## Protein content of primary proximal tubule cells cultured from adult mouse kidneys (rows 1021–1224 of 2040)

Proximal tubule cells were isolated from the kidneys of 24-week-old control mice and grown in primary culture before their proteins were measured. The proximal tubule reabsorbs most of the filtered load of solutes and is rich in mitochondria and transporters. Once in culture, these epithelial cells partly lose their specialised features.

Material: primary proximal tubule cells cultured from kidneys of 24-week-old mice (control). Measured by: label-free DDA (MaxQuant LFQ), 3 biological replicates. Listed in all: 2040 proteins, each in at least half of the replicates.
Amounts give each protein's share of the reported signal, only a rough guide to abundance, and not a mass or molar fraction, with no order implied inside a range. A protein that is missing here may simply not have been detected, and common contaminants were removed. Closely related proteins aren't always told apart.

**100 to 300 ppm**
Agfg1; Aip; Amacr; Anxa11; Arpc1b; Atp6v1b2; Bag1; Cadm1; Cav2; Cbx5; Ccdc50; Ccdc6; Cct5; Cd151; Cd9; Cdh1.
Cfdp1; Commd6; Cops2; Cpsf6; Ctsa; Ddah2; Decr1; Dohh; Dpf2; Dync1li1; Echdc2; Ehd4; Elavl1; Emc8; Enah; Ephx2.
Fxn; Gars1; Gatm; Gdi2; Gid8; Gpd1; Gspt1; Gsta2/Gsta1; Hddc2; Hdlbp; Hebp1; Hgs; Htra1; Ikbkg; Ktn1; Larp4.
Larp4b; Man2b2; Mapk1; Mrpl41; Mrps6; Mxra7; Nars1; Ndufa12; Ndufs1; Nop16; Nptn; Nup43; Oat; Otud6b; Pdcd6; Pex19.
Pmm2; Ppih; Ppm1a; Ppp1r7; Ppt2; Psmb4; Psmd10; Ptrhd1; Pura; Q3TQI7 (Splicing factor C9orf78 homolog); Rab5c; Rangap1; Rnaset2b/Rnaset2a; Rpa3; Rps10; Rps18.
Rps4x; Rras; Sap18; Scarb2; Scin; Sfr1; Shmt2; Smarce1; Snx12; Spag7; Sra1; Srrt; Ssbp1; Sumf2; Tacc2; Thtpa.
Tmed10; Tollip; Tor1aip1; Trappc3; Tsc22d4; Uap1l1; Ube2c; Wdr1; Zc3h14; Zwint.

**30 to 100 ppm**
Acad10; Actl6a; Adh1; Adk; Aftph; Akr1b8; Akt1s1; Atp5mk; Atp6v1c1; Babam1; Baiap2; Calb1.
Cars1; Cct6a; Cdc26; Cgnl1; Chchd6; Cnpy3; Cnpy4; Commd8; Coro1b; Dbt; Dcun1d1; Dlgap4.
Dnajb12; Dnajc9; Dnph1; Dpysl3; Dr1; Dtnbp1; Ensa; Fah; Fam162a; Fam50a; Fbp1; Fkbp4.
G6pdx; Gaa; Gabarapl2; Ganab; Gss; Gstm2; Hadha; Hadhb; Hcfc1; Hmox1; Hspa4; Ik.
Kpna3; Lman2; Map1b; Mcee; Mesd; Mpp1; Mrps31; Mtarc2; Myef2; Naxd; Ndufb4; Nhlrc3.
Nudt9; Ogfr; P4ha2; Pipox; Pnp; Ppt1; Prr15l; Prrc2c; Ptgr2; Rala; Rpl30; Rps13.
Rps2; Rwdd4; Safb2; Sdcbp; Septin7; Sh3d19; Snapin; Snrnp70; Snrpb2; Snrpd3; Srp14; Srxn1.
Ssb; Stk24; Stoml2; Szrd1; Tbcb; Timm9; Tomm34; Tpp1; Tpx2; Ttll12; Ttn; Ubfd1.
Wdr77; Yars1.